## Proteins of vehicle-treated human BeWo b30 trophoblast-model cells (rows 1–371 of 3339)

BeWo b30 cells, derived from a human gestational choriocarcinoma, are a common in vitro model of placental trophoblast. This sample is the vehicle control (0.06% DMSO, 48 h) from an experiment testing a hops (Humulus lupulus) extract, and the whole cells were analysed by label-free mass spectrometry.

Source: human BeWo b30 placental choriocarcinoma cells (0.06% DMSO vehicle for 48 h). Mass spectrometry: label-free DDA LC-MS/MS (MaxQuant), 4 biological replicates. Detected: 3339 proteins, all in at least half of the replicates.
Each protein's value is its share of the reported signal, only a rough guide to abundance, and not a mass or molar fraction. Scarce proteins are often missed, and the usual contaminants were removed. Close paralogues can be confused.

- ACTG1 [P63261] | 6.7%
- AHNAK [Q09666] | 2.7%
- H2BC21 [Q16778] | 1.6%
- TPI1 [P60174] | 1.4%
- NPM1 [P06748] | 1.3%
- TUBA1B [P68363] | 1.3%
- HSPA5 [P11021] | 1.2%
- TUBB4B [P68371] | 1.1%
- TUBB [P07437] | 1.1%
- FLNB [O75369] | 1.1%
- PDIA3 [P30101] | 1.1%
- NCL [P19338] | 1%
- TPM1 [P09493] | 0.94%
- PRDX1 [Y-FGCZCont00099] | 0.91%
- YWHAE [P62258] | 0.78%
- ENO1 [P06733] | 0.74%
- KRT19 [P08727] | 0.71%
- CALR [P27797] | 0.69%
- S100A11 [P31949] | 0.69%
- PEBP1 [P30086] | 0.68%
- HSPE1 [P61604] | 0.67%
- CFL1 [P23528] | 0.67%
- HSPA8 [P11142] | 0.66%
- HNRNPA2B1 [P22626] | 0.65%
- HNRNPA1 [P09651] | 0.64%
- HSPA9 [P38646] | 0.64%
- H1-4 [P10412] | 0.63%
- HSP90B1 [P14625] | 0.61%
- HSPD1 [P10809] | 0.6%
- FLNA [P21333] | 0.59%
- HNRNPK [P61978] | 0.59%
- H2AX [P16104] | 0.58%
- MYL6 [P60660] | 0.58%
- P4HB [P07237] | 0.53%
- PRDX6 [P30041] | 0.51%
- KRT18 [Y-FGCZCont00087] | 0.51%
- PPIA [P62937] | 0.5%
- ATP5F1B [P06576] | 0.5%
- LCP1 [P13796] | 0.49%
- GAPDH [P04406] | 0.49%
- ALDOA [P04075] | 0.48%
- CANX [P27824] | 0.47%
- CALU [O43852] | 0.46%
- SET [Q01105] | 0.42%
- PDIA6 [Q15084] | 0.39%
- HSP90AA1 [P07900] | 0.39%
- HNRNPD [Q14103] | 0.37%
- ANXA5 [Y-FGCZCont00110] | 0.36%
- NME2 [P22392] | 0.35%
- CALM3 [P0DP25] | 0.35%
- NASP [P49321] | 0.34%
- SPTAN1 [Q13813] | 0.34%
- MYL12A [P19105] | 0.34%
- HNRNPA3 [P51991] | 0.34%
- TPM4 [P67936] | 0.33%
- YWHAZ [P63104] | 0.33%
- KRT7 [Y-FGCZCont00440] | 0.33%
- MYH9 [P35579] | 0.31%
- MDH2 [P40926] | 0.3%
- C1QBP [Q07021] | 0.3%
- LMNB1 [P20700] | 0.3%
- STIP1 [P31948] | 0.3%
- SRSF3 [P84103] | 0.3%
- ACTN4 [O43707] | 0.29%
- H1-5 [P16401] | 0.28%
- LAMC1 [P11047] | 0.27%
- CCT2 [P78371] | 0.27%
- HNRNPM [P52272] | 0.26%
- SLC3A2 [P08195] | 0.26%
- EEF1B2 [P24534] | 0.26%
- PRKCSH [P14314] | 0.25%
- RPLP2 [P05387] | 0.24%
- PFN1 [P07737] | 0.24%
- PGK1 [P00558] | 0.24%
- SRSF1 [Q07955] | 0.24%
- HNRNPAB [Q99729] | 0.24%
- EIF5A [P63241] | 0.23%
- HSP90AB1 [P08238] | 0.23%
- HINT1 [P49773] | 0.23%
- LDHB [P07195] | 0.22%
- HNRNPA0 [Q13151] | 0.22%
- KHDRBS1 [Q07666] | 0.22%
- SF3B2 [Q13435] | 0.22%
- TAGLN2 [P37802] | 0.22%
- PTMA [P06454] | 0.22%
- LAMB1 [P07942] | 0.22%
- KHSRP [Q92945] | 0.22%
- TXN [Y-FGCZCont00251] | 0.21%
- PCNA [P12004] | 0.21%
- PDIA4 [P13667] | 0.2%
- CALD1 [Q05682] | 0.2%
- TMSB10 [P63313] | 0.2%
- FUS [P35637] | 0.2%
- LIMA1 [Q9UHB6] | 0.2%
- TPR [P12270] | 0.2%
- PGAM1 [P18669] | 0.2%
- SFPQ [P23246] | 0.2%
- RCN1 [Q15293] | 0.19%
- HDGF [P51858] | 0.19%
- SERBP1 [Q8NC51] | 0.19%
- NUCB1 [Q02818] | 0.19%
- HNRNPH1 [P31943] | 0.19%
- MKI67 [P46013] | 0.19%
- HMGB1 [P09429] | 0.19%
- GSTP1 [P09211] | 0.18%
- TXNDC5 [Q8NBS9] | 0.18%
- LASP1 [Q14847] | 0.18%
- PPA1 [Q15181] | 0.18%
- G3BP1 [Q13283] | 0.18%
- H2BC4 [P62807] | 0.17%
- VCL [P18206] | 0.17%
- RRBP1 [Q9P2E9] | 0.17%
- ISYNA1 [Q9NPH2] | 0.17%
- TRIM28 [Q13263] | 0.17%
- LRRC59 [Q96AG4] | 0.17%
- FUBP1 [Q96AE4] | 0.17%
- NME1 [P15531] | 0.17%
- STMN1 [P16949] | 0.16%
- KTN1 [Q86UP2] | 0.16%
- CBX3 [Q13185] | 0.16%
- HSPA1B [P0DMV9] | 0.16%
- EEF1A1 [P68104] | 0.16%
- NAP1L1 [P55209] | 0.16%
- HNRNPDL [O14979] | 0.16%
- ACTN1 [P12814] | 0.16%
- FH [P07954] | 0.16%
- RPS28 [P62857] | 0.16%
- RCN2 [Q14257] | 0.15%
- EZR [P15311] | 0.15%
- YBX1 [P67809] | 0.15%
- CTNNA1 [P35221] | 0.15%
- RPSA [P08865] | 0.15%
- UBE2N [P61088] | 0.15%
- SSB [P05455] | 0.15%
- CCT5 [P48643] | 0.15%
- TMPO [P42166] | 0.14%
- LMNA [P02545] | 0.14%
- ATP5PD [O75947] | 0.14%
- CAST [P20810] | 0.14%
- ATP1B3 [P54709] | 0.14%
- ERP29 [P30040] | 0.13%
- ST13 [P50502] | 0.13%
- BASP1 [P80723] | 0.13%
- RPS25 [P62851] | 0.13%
- PRDX2 [P32119] | 0.12%
- TPT1 [P13693] | 0.12%
- HYOU1 [Q9Y4L1] | 0.12%
- VCP [P55072] | 0.12%
- CRIP1 [P50238] | 0.12%
- ALYREF [Q86V81] | 0.12%
- RPS12 [P25398] | 0.12%
- RPL17 [P18621] | 0.12%
- HMGB2 [P26583] | 0.12%
- PLS3 [P13797] | 0.12%
- RPS27A [Y-FGCZCont00482] | 0.12%
- SRSF2 [Q01130] | 0.12%
- SRP14 [P37108] | 0.12%
- SYNCRIP [O60506] | 0.11%
- PHB1 [P35232] | 0.11%
- HNRNPF [P52597] | 0.11%
- CARHSP1 [Q9Y2V2] | 0.11%
- RBBP7 [Q16576] | 0.11%
- IQGAP1 [P46940] | 0.11%
- CCT3 [P49368] | 0.11%
- MAP4 [P27816] | 0.11%
- RAD23B [P54727] | 0.11%
- SRSF7 [Q16629] | 0.11%
- CNDP2 [Q96KP4] | 0.11%
- GLO1 [Q04760] | 0.11%
- PARK7 [Q99497] | 0.11%
- PPP2R1A [P30153] | 0.11%
- TBCA [O75347] | 0.1%
- HSPA6 [P17066] | 0.1%
- PSMC6 [P62333] | 0.1%
- EIF4H [Q15056] | 0.1%
- SFN [P31947] | 0.1%
- FSCN1 [Q16658] | 0.1%
- DSP [P15924] | 0.1%
- CTTN [Q14247] | 0.1%
- RBM8A [Q9Y5S9] | 0.1%
- SKP1 [P63208] | 0.098%
- EIF4B [P23588] | 0.098%
- ERH [P84090] | 0.098%
- KPNB1 [Q14974] | 0.097%
- SAFB [Q15424] | 0.097%
- RPS19 [P39019] | 0.097%
- ERP44 [Q9BS26] | 0.096%
- CD2AP [Q9Y5K6] | 0.096%
- PSMC3 [P17980] | 0.095%
- CAPRIN1 [Q14444] | 0.095%
- FKBP1A [P62942] | 0.094%
- TCOF1 [Q13428] | 0.094%
- COX5B [P10606] | 0.094%
- LRPAP1 [P30533] | 0.093%
- PPIB [P23284] | 0.093%
- DDX5 [P17844] | 0.093%
- CYB5B [O43169] | 0.093%
- LMAN2 [Q12907] | 0.093%
- DSG2 [Q14126] | 0.092%
- NUTF2 [P61970] | 0.091%
- ANXA2 [P07355] | 0.091%
- BSG [P35613] | 0.091%
- SOD1 [Y-FGCZCont00148] | 0.09%
- HNRNPC [P07910] | 0.09%
- TUFM [P49411] | 0.089%
- DBI [P07108] | 0.088%
- PSMA5 [P28066] | 0.088%
- HNRNPU [Q00839] | 0.087%
- DCTN2 [Q13561] | 0.087%
- TACC2 [O95359] | 0.086%
- EEF1D [P29692] | 0.086%
- TLN1 [Q9Y490] | 0.085%
- EEA1 [Q15075] | 0.084%
- ITGA6 [P23229] | 0.084%
- PDLIM1 [O00151] | 0.084%
- DUT [P33316] | 0.084%
- SRSF9 [Q13242] | 0.084%
- LRRFIP1 [Q32MZ4] | 0.084%
- SUB1 [P53999] | 0.083%
- MATR3 [P43243] | 0.083%
- RBBP4 [Q09028] | 0.083%
- PSMC1 [P62191] | 0.082%
- PCBP1 [Q15365] | 0.081%
- SRRM2 [Q9UQ35] | 0.081%
- THRAP3 [Q9Y2W1] | 0.08%
- FKBP3 [Q00688] | 0.08%
- CLIC1 [O00299] | 0.079%
- COX5A [P20674] | 0.079%
- DDX17 [Q92841] | 0.078%
- HNRNPL [P14866] | 0.078%
- UBE2L3 [P68036] | 0.078%
- KPNA2 [P52292] | 0.078%
- DEK [P35659] | 0.077%
- SRSF4 [Q08170] | 0.077%
- RPS20 [P60866] | 0.077%
- MDC1 [Q14676] | 0.077%
- DNAJA1 [P31689] | 0.076%
- CGN [Q9P2M7] | 0.076%
- ANP32E [Q9BTT0] | 0.076%
- PCMT1 [P22061] | 0.076%
- UBAP2L [Q14157] | 0.075%
- CKAP4 [Q07065] | 0.075%
- PRDX5 [P30044] | 0.075%
- SARNP [P82979] | 0.074%
- IMPDH2 [P12268] | 0.074%
- EIF1 [P41567] | 0.073%
- YWHAG [P61981] | 0.073%
- PDCD5 [O14737] | 0.073%
- ANP32A [P39687] | 0.072%
- SRSF11 [Q05519] | 0.072%
- PPM1G [O15355] | 0.071%
- RANBP1 [P43487] | 0.071%
- ILF3 [Q12906] | 0.07%
- RAB11B [Q15907] | 0.07%
- VIM [P08670] | 0.069%
- RBMX [P38159] | 0.069%
- ITGB4 [P16144] | 0.069%
- RPS14 [P62263] | 0.068%
- EEF2 [P13639] | 0.068%
- LIN28B [Q6ZN17] | 0.067%
- U2AF2 [P26368] | 0.067%
- ATP5PF [P18859] | 0.067%
- GLRX3 [O76003] | 0.067%
- CDH1 [P12830] | 0.066%
- PLIN3 [O60664] | 0.066%
- LDHA [P00338] | 0.066%
- PRDX3 [P30048] | 0.066%
- PA2G4 [Q9UQ80] | 0.066%
- RUVBL1 [Q9Y265] | 0.066%
- RPLP1 [P05386] | 0.065%
- PSMA7 [O14818] | 0.064%
- HSPA4 [P34932] | 0.064%
- PRRC2C [Q9Y520] | 0.063%
- NHERF1 [O14745] | 0.063%
- RPLP0 [P05388] | 0.063%
- TPM3 [P06753] | 0.063%
- MTHFD1 [P11586] | 0.062%
- NSFL1C [Q9UNZ2] | 0.062%
- TPD52L2 [O43399] | 0.062%
- IDH2 [P48735] | 0.062%
- RPL12 [P30050] | 0.062%
- PAFAH1B2 [P68402] | 0.062%
- TFRC [P02786] | 0.062%
- SNW1 [Q13573] | 0.062%
- BCLAF1 [Q9NYF8] | 0.061%
- PHGDH [O43175] | 0.061%
- PAK2 [Q13177] | 0.06%
- EPS15L1 [Q9UBC2] | 0.06%
- JPT2 [Q9H910] | 0.06%
- RTRAF [Q9Y224] | 0.059%
- IGF2BP1 [Q9NZI8] | 0.059%
- ACIN1 [Q9UKV3] | 0.059%
- HSPA2 [P54652] | 0.058%
- STRAP [Q9Y3F4] | 0.058%
- HNRNPR [O43390] | 0.058%
- CAPZA1 [P52907] | 0.057%
- S100A10 [P60903] | 0.057%
- PHPT1 [Q9NRX4] | 0.057%
- PPP1R12A [O14974] | 0.057%
- TPX2 [Q9ULW0] | 0.056%
- SF3A1 [Q15459] | 0.056%
- LRPPRC [P42704] | 0.056%
- UBQLN1 [Q9UMX0] | 0.056%
- RTCB [Q9Y3I0] | 0.056%
- EIF4G1 [Q04637] | 0.056%
- CLIP1 [P30622] | 0.056%
- ITGB1 [P05556] | 0.055%
- CAP1 [Q01518] | 0.055%
- IDH1 [O75874] | 0.055%
- ENAH [Q8N8S7] | 0.055%
- UCHL3 [P15374] | 0.055%
- TKT [P29401] | 0.055%
- PRPF40A [O75400] | 0.055%
- PABPC1 [P11940] | 0.054%
- CNPY2 [Q9Y2B0] | 0.054%
- CTNND1 [O60716] | 0.054%
- SHTN1 [A0MZ66] | 0.053%
- SNX5 [Q9Y5X3] | 0.053%
- MT-CO2 [P00403] | 0.053%
- CCT6A [P40227] | 0.053%
- PSMC4 [P43686] | 0.053%
- H4C1 [P62805] | 0.053%
- YWHAH [Q04917] | 0.053%
- ACO2 [Q99798] | 0.053%
- UBE2I [Y-FGCZCont00160] | 0.052%
- LMNB2 [Q03252] | 0.052%
- SUMO2 [P61956] | 0.052%
- TMED9 [Q9BVK6] | 0.052%
- SPTBN1 [Q01082] | 0.051%
- LGALS3 [P17931] | 0.051%
- DSTN [P60981] | 0.051%
- BCAM [P50895] | 0.051%
- SSBP1 [Q04837] | 0.051%
- ATP5F1A [P25705] | 0.051%
- NAP1L4 [Q99733] | 0.051%
- ALDH2 [P05091] | 0.051%
- CUTA [O60888] | 0.05%
- COX4I1 [P13073] | 0.05%
- PTBP1 [P26599] | 0.05%
- DDT [P30046] | 0.05%
- PKM [P14618] | 0.05%
- PSME1 [Q06323] | 0.05%
- EIF5B [O60841] | 0.049%
- CRKL [P46109] | 0.049%
- HSP90AB2P [Q58FF8] | 0.049%
- HEBP2 [Q9Y5Z4] | 0.049%
- ATXN2L [Q8WWM7] | 0.049%
- STAU1 [O95793] | 0.048%
- SNU13 [P55769] | 0.048%
- NUMA1 [Q14980] | 0.048%
- HMGN2 [P05204] | 0.048%
- MAPRE1 [Q15691] | 0.048%
- SNX2 [O60749] | 0.047%
- SF3A3 [Q12874] | 0.047%
- VAPA [Q9P0L0] | 0.047%
- FEN1 [P39748] | 0.047%
- HMGA1 [P17096] | 0.047%
- NUDC [Q9Y266] | 0.047%
- RPS21 [P63220] | 0.046%
- RPL31 [P62899] | 0.046%
- SH3GL1 [Q99961] | 0.046%
- GCSH [P23434] | 0.046%
- KIAA1217 [Q5T5P2] | 0.046%
- MRPL12 [P52815] | 0.046%
- PDAP1 [Q13442] | 0.046%
- CKS1B [P61024] | 0.046%
- PNN [Q9H307] | 0.046%
- SLC2A3 [P11169] | 0.046%
- UFM1 [P61960] | 0.046%
- H2AZ2 [Q71UI9] | 0.046%
- CACYBP [Q9HB71] | 0.045%

Actin, AHNAK, histones, tubulins and nucleophosmin lead the list, and ER folding proteins such as BiP, PDIA3, calreticulin and calumenin are prominent. Keratins 18 and 19 reflect the epithelial origin of the line.